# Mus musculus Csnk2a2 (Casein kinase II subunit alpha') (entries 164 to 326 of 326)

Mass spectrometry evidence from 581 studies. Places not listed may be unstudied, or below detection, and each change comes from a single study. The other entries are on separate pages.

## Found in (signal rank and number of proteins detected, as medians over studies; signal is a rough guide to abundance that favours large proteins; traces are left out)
- IMG microglial cells; no. 2500 of 7700 (2 studies, 2500 to 2600)
- preosteoclasts; no. 2100 of 5600 (1 study)
- brainstem; no. 2000 of 5000 (2 studies, 2000 to 2100)
- cortical astrocytes; no. 2300 of 6500 (1 study)
- C2C12 myotubes; no. 1800 of 3800 (3 studies, 1500 to 2300)
- olfactory bulb; no. 1800 of 3600 (3 studies, 1600 to 2400)
- corpus callosum; no. 2100 of 5100 (2 studies, 1500 to 2600)
- E0771 cells; no. 2200 of 6000 (1 study)
- lung tumor; no. 2100 of 5000 (2 studies, 1500 to 2600)
- bone marrow pro/pre-B cells; no. 1900 of 4200 (1 study)
- pancreatic epithelial cells; no. 2200 of 5400 (1 study)
- N9 microglia; no. 2400 of 6300 (1 study)
- thoracic aorta; no. 2600 of 7900 (1 study)
- primary myoblasts; no. 2100 of 5000 (2 studies, 1800 to 2500)
- oocytes; no. 1800 of 3600 (4 studies, 1300 to 2300)
- glomerulus; no. 2100 of 5100 (4 studies, 1600 to 2700)
- hepatocytes; no. 2500 of 7100 (2 studies, 1700 to 3400)
- late 1-cell embryo; no. 2200 of 5200 (2 studies, 1800 to 2600)
- γδT17 cells; no. 2400 of 6100 (1 study)
- T-cell blasts; no. 2000 of 4100 (1 study)
- hepatoma cells; no. 2800 of 8600 (1 study)
- cortico-hippocampal neurons; no. 1900 of 3800 (1 study)
- liver-recruited macrophages; no. 2100 of 4600 (1 study)
- triceps brachii muscle; no. 1400 of 2000 (1 study)
- osteoclasts; no. 1800 of 3400 (1 study)
- skeletal muscle; no. 2500 of 6500 (3 studies, 2400 to 3400)
- RAW264.7 cells; no. 2300 of 5300 (3 studies, 1900 to 2300)
- spleen; no. 2600 of 7000 (10 studies, middle half 2000 to 3100)
- epididymal white adipose tissue; no. 2300 of 5500 (4 studies, 1100 to 3400)
- medial prefrontal cortex; no. 1500 of 2400 (1 study)
- AML cells; no. 2400 of 5600 (1 study)
- mesangial cells; no. 1900 of 3500 (1 study)
- lung; no. 2500 of 6300 (14 studies, middle half 2000 to 3100)
- naive CD4+ T cells; no. 2000 of 3800 (3 studies, 1800 to 2000)
- embryonic cerebral cortex; no. 2500 of 6200 (2 studies, 2000 to 3000)
- colon epithelium (Mus musculus with Citrobacter rodentium); no. 2600 of 6300 (1 study)
- pancreas; no. 2800 of 7400 (2 studies, 2700 to 2900)
- soleus muscle; no. 2300 of 4800 (1 study)
- tenocytes; no. 2600 of 6200 (1 study)
- spleen T cells; no. 1900 of 3300 (1 study)
- muscle stem cells; no. 2500 of 5900 (2 studies, 1900 to 3200)
- stomach; no. 2900 of 7700 (3 studies, 2300 to 2900)
- dorsal root ganglion; no. 2900 of 7900 (3 studies, 2900 to 3600)
- cardiac outflow tract; no. 2600 of 6200 (1 study)
- RAW264.7 cells (Mus musculus with Streptococcus suis); no. 1800 of 2800 (1 study)
- lens fiber cells; no. 1600 of 2300 (1 study)
- peripheral nerve; no. 1900 of 2900 (1 study)
- granulosa cells; no. 1900 of 3200 (1 study)
- Th17 cells; no. 2300 of 4600 (2 studies, 1600 to 3000)
- pancreatic ductal adenocarcinoma xenograft (Homo sapiens with Mus musculus); no. 1800 of 2800 (1 study)
- Hoxb8-FL cells; no. 1800 of 2600 (1 study)
- heart left ventricle; no. 2500 of 5100 (1 study)
- naive CD8+ T cells; no. 2400 of 4700 (2 studies, 1700 to 3100)
- synovial fluid cells; no. 2000 of 3100 (1 study)
- marginal zone B cells; no. 2400 of 4900 (1 study)
- splenic marginal zone B cells; no. 2500 of 4900 (1 study)
- spinal cord; no. 2000 of 3400 (4 studies, 1900 to 3100)
- subcutaneous white adipose tissue; no. 3000 of 7100 (2 studies, 2200 to 3700)
- colon epithelial cells; no. 2700 of 5800 (4 studies, 860 to 3100)
- embryo; no. 2600 of 5400 (2 studies, 2000 to 3200)
- liver; no. 2700 of 5700 (49 studies, middle half 2300 to 3200)
- lymph node T cells; no. 3000 of 7000 (1 study)
- macrophages; no. 2600 of 5500 (2 studies, 2300 to 2900)
- visceral adipose tissue; no. 3300 of 8700 (1 study)
- brain endothelial cells; no. 2700 of 5500 (3 studies, 1900 to 2800)
- glomerular endothelial cells; no. 2300 of 4000 (1 study)
- liver endothelial cells; no. 2300 of 4100 (1 study)
- gonadal white adipocytes; no. 3200 of 7600 (1 study)
- ventral tegmental area; no. 2100 of 3200 (1 study)
- bone marrow neutrophils; no. 2300 of 4000 (3 studies, 2300 to 2400)
- bone marrow inflammatory monocytes; no. 3000 of 6700 (1 study)
- pancreatic cancer cells; no. 3100 of 7100 (1 study)
- intestinal epithelial cells; no. 3200 of 7300 (1 study)
- ovary; no. 3100 of 6900 (2 studies, 2100 to 4200)
- alveolar macrophages; no. 2400 of 4000 (1 study)
- diaphragm; no. 3000 of 6100 (1 study)
- kidney; no. 2900 of 5800 (16 studies, middle half 2800 to 3200)
- adipose tissue; no. 3100 of 6500 (1 study)
- bone marrow-derived dendritic cells; no. 2200 of 3200 (1 study)
- brown adipose tissue; no. 3100 of 6000 (5 studies, 2100 to 3800)
- calvaria; no. 2700 of 4600 (1 study)
- skin fibroblasts; no. 3000 of 5400 (1 study)
- small intestine; no. 3200 of 6000 (2 studies, 1700 to 4600)
- heart; no. 2800 of 4800 (10 studies, middle half 2300 to 3300)
- splenic red pulp macrophages; no. 3300 of 6400 (1 study)
- gastric epithelial cells; no. 2800 of 4400 (1 study)
- induced regulatory T cells; no. 2600 of 3800 (1 study)
- pelvis; no. 3400 of 6100 (1 study)
- CGR8 cells; no. 3400 of 6000 (1 study)
- subcutaneous adipose tissue; no. 4100 of 8700 (1 study)
- bone marrow monocytes; no. 2800 of 4100 (1 study)
- forearm bone; no. 3600 of 6400 (1 study)
- distal colon; no. 3600 of 6000 (1 study)
- femur; no. 3700 of 6200 (1 study)
- proximal colon; no. 3600 of 5900 (1 study)
- ileum; no. 3700 of 6100 (1 study)
- right atrium; no. 3600 of 5500 (2 studies, 3500 to 3600)
- kidney tubules; no. 3700 of 6100 (2 studies, 3600 to 3900)
- left atrium; no. 3600 of 5500 (1 study)
- intestine; no. 4700 of 7800 (2 studies, 4400 to 4900)

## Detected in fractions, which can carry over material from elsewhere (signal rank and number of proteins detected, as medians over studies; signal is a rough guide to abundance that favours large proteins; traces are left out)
- B16-F10 cells, protein aggregates; no. 17 of 1400 (1 study)
- C2C12 cells, nucleus; no. 750 of 5800 (1 study)
- cortical neuron neurites, neurites; no. 670 of 4500 (1 study)
- pachytene/diplotene/diakinesis spermatocytes, chromatin; no. 480 of 2000 (1 study)
- striatum, synaptosomes; no. 970 of 7800 (1 study)
- mesothelial cells, cytosol; no. 750 of 4200 (1 study)
- C2C12 cells, cytoplasm; no. 1000 of 6900 (1 study)
- cerebral cortex, synaptoneurosomes; no. 1200 of 8600 (1 study)
- cortical neuron soma, soma; no. 990 of 5800 (1 study)
- brain, synaptic vesicles; no. 760 of 3100 (1 study)
- brain, nucleus; no. 750 of 3100 (1 study)
- stem cells, chromatin; no. 930 of 4600 (1 study)
- neocortex, 80S ribosomes; no. 650 of 2200 (1 study)
- brain, synaptoneurosomes; no. 930 of 4300 (1 study)
- embryonic stem cells, nucleus; no. 1100 of 5400 (2 studies, 780 to 1400)
- brain microvessels, microvascular fragments; no. 1400 of 9100 (1 study)
- embryonic stem cells, nuclear extract; no. 930 of 3800 (1 study)
- liver, nucleus; no. 810 of 2800 (1 study)
- J774 macrophages, light membranes; no. 860 of 3100 (1 study)
- mesothelial cells, membranes; no. 1200 of 6000 (1 study)
- brain, membranes; no. 1000 of 3900 (2 studies, 670 to 1300)
- embryonic stem cells, chromatin; no. 1300 of 6100 (2 studies, 840 to 1700)
- hippocampus, cytosol; no. 1500 of 7800 (1 study)
- cerebral cortex, cytosol; no. 1600 of 8200 (1 study)
- small intestinal epithelial cells, cytosol; no. 1300 of 4900 (1 study)
- spinal cord, insoluble fraction; no. 1100 of 3800 (1 study)
- cerebral cortex, synaptosomes; no. 1700 of 8100 (1 study)
- hippocampus, synaptosomes; no. 1600 of 6600 (2 studies, 1200 to 1900)
- bone marrow, cytoplasm; no. 1900 of 7300 (1 study)
- pluripotent stem cells, chromatin; no. 1600 of 5600 (1 study)
- small intestinal epithelial cells, membranes; no. 1900 of 6400 (1 study)

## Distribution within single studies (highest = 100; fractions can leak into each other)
- brain 100, liver 61, kidney 50
- thymus 100, spleen 67, lung 9
- brain 100, kidney 42, liver 41
- brain 100, bone marrow 60, small intestine 58, spleen 57, down to heart 28
- paw skin 100, dorsal spinal cord 89, dorsal root ganglion 46, sciatic nerve 40

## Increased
- anti-IgM + anti-CD40 + IL-4 (40 h) vs naive — B cells purified from lymph nodes of adult C57BL/6 mice — 1.6-fold (n=3)
- CD3/CD28 stimulation for 48 h vs not stimulated, Foxk1 knockout — CD8+ T cells from wild-type mice — 1.5-fold (n=4)
- 72 h of epiblast-like cell induction vs untreated — mouse embryonic stem cells (E14TG2a) differentiated towards epiblast-like cells — 1.7-fold (n=4)
- day 21 vs day 7 of osteogenic differentiation — matrix vesicles isolated from extracellular matrix of MC3T3-E1 mouse osteoblast cultures — 2.2-fold (n=3)
- Ndufs4 knockout vs non-targeting control — allograft tumors of mouse melanoma cells grown in C57BL/6 mice — 1.9-fold (n=4)
- valinomycin vs vehicle — mouse NIH-3T3 fibroblasts — 1.9-fold (n=3)

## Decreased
- obese vs lean mice, ultracentrifugation-isolated AdEVs — adipocyte-derived extracellular vesicles from epididymal white adipose tissue of male C57BL/6J mice, isolated by ultracentrifugation — 1.9-fold (n=4)
- Compound 27 Elovl1 inhibitor (7 days) vs vehicle — membrane fraction of bone marrow cells from INR leukemic mice co-cultured with bone marrow endothelial cells — 3.7-fold (n=3)
- 4 weeks vs 1 week of age — kidney of C57BL/6J mice — 1.5-fold (n=10)
- smooth muscle-specific LRP1 knockout vs wild type — superior mesenteric artery of 14-week-old mice — quantified only in wild type (n=4)

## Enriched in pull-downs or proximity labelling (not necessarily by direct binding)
- FZD4-BioID pull-down vs GFP-BioID pull-down — streptavidin pull-downs of V5-FZD4-BioID from mouse bEnd.3 brain endothelial cells vs streptavidin pull-downs of GFP-BioID from mouse bEnd.3 brain endothelial cells — quantified only in FZD4 bait (n=2)
- FLAG-C18ORF25 pull-down vs FLAG-GFP alone, basal state — anti-FLAG pull-downs from mouse C2C12 myotubes expressing FLAG-C18ORF25 vs anti-FLAG pull-downs from mouse C2C12 myotubes expressing FLAG-GFP — 260-fold (n=4)
- AP-2 alpha immunoprecipitation vs control IgG immunoprecipitation — anti-AP-2 alpha and control IgG immunoprecipitates from cerebellum of 8-week-old wild-type mice — quantified only in AP-2 alpha IP (n=4)
- β23-mCherry pull-down vs mCherry alone — anti-mCherry immunoprecipitates from lentivirally transduced primary cortical neurons of mouse embryos cultured in vitro — quantified only in β23 bait (n=4)
- MECP2 BioID pull-down vs luciferase BioID control — BioID streptavidin pull-downs from cultured mouse cortical neurons — 2.3-fold (n=3)
- anti-α1 IP vs anti-Gria2/3 control IP — immunoprecipitates from mouse hippocampus extract — 5.4-fold (n=4)
- anti-PER2 immunoprecipitation vs IgG control, wild-type extract — immunoprecipitates from liver nuclear extracts of mice — quantified only in PER2 IP wild-type (n=2)
- anti-α1 IP vs anti-Gria2/3 control IP — immunoprecipitates from mouse olfactory bulb extract — 4.6-fold (n=4)

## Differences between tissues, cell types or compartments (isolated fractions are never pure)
- cerebellum vs frontal cortex — Mus musculus — 1.5-fold lower (n=8)
- dorsal spinal cord vs dorsal root ganglia — Mus musculus — 1.9-fold higher (n=6)
- kidney vs brain — Mus musculus — 2-fold lower (n=2)
- kidney vs brain — Mus musculus — 2.4-fold lower (n=2)
- liver vs brain — Mus musculus — 1.6-fold lower (n=2)
- liver vs brain — Mus musculus — 2.5-fold lower (n=2)
- TIS vs parental cell lysate — Mus musculus T-cell blasts — 11-fold lower (n=3)
- exosomes vs parental cell lysate — Mus musculus T-cell blasts — 2.1-fold higher (n=3)

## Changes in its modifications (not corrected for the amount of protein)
- Y13 phosphotyrosine (O54833): Fgfr2 lacking exon 18 vs full-length Fgfr2 — mouse NMuMG mammary epithelial cells stably expressing the indicated construct — 2.6-fold lower (n=3)